## Arabidopsis thaliana At2g38770 (P-loop containing nucleoside triphosphate hydrolases superfamily protein)

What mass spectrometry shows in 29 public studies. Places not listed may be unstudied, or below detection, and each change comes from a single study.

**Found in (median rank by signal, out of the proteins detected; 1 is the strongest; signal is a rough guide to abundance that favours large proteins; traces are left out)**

- cell suspension culture: no. 1400 of 4800 (1 study)
- root: no. 2000 of 7100 (4 studies, 1400 to 4300)
- cultured cells: no. 1500 of 3500 (3 studies, 160 to 1900)
- whole plant: no. 2000 of 4600 (3 studies, 1300 to 2100)
- embryo: no. 1300 of 1900 (1 study)
- leaf: no. 1900 of 3500 (2 studies)
- seedling: no. 2400 of 4900 (8 studies, middle half 2100 to 2600)
- leaf epidermis: no. 2200 of 3700 (1 study)

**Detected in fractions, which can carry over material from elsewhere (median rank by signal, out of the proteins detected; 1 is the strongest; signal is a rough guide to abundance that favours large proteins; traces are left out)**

- cultured cells, clathrin-coated vesicles: no. 570 of 3400 (1 study)
- root, plasma membrane: no. 850 of 4800 (1 study)

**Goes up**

- 72 h white light vs 0 h (etiolated), in whole seedlings of Arabidopsis thaliana Col-0 grown 3 days in the dark: 1.5x (n=3)

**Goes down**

- nitrogen starvation vs control with nitrogen, in atg5 knockout, in Arabidopsis thaliana plants: 2.3x (n=4)
- nitrogen starvation vs control with nitrogen, in atg7 knockout, in Arabidopsis thaliana plants: 2.1x (n=4)
- nitrogen starvation vs control with nitrogen, in atg8 nine-gene mutant, in Arabidopsis thaliana plants: 1.7x (n=4)

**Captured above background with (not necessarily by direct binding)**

- NRPD1-3xFLAG pull-down vs nrpd1-3 mutant without tag, in anti-FLAG pull-downs from flowers of Arabidopsis thaliana: 5.1x (n=3)
- GBPL3-TurboID-3HA pull-down vs wild-type control pull-down, in streptavidin pull-downs from biotin-treated 7-day-old Arabidopsis thaliana seedlings: quantified only in GBPL3 bait (n=2)
- AtGRP7 RNA bait pull-down vs empty beads, in AtGRP7 RNA-bait pull-downs from nuclear protein extract of Arabidopsis thaliana seedlings vs empty-bead pull-downs from nuclear protein extract of Arabidopsis thaliana seedlings: 2.8x (n=4)
- PININ-TurboID vs TurboID-YFP control, in streptavidin pull-downs from 10-day-old Arabidopsis thaliana seedlings: 8.1x (n=3)
- SR45-TurboID vs TurboID-YFP control, in streptavidin pull-downs from 10-day-old Arabidopsis thaliana seedlings: 7x (n=3)
- ACINUS-VENUS-TurboID pull-down vs YFP-TurboID control pull-down, in anti-GFP pull-downs from total extracts of 10-day-old Arabidopsis thaliana seedlings: 21x (n=3)
- ACINUS-VENUS-TurboID pull-down vs YFP-TurboID control pull-down, in anti-GFP pull-downs from nucleus-enriched extracts of 10-day-old Arabidopsis thaliana seedlings: quantified only in ACINUS bait (n=3)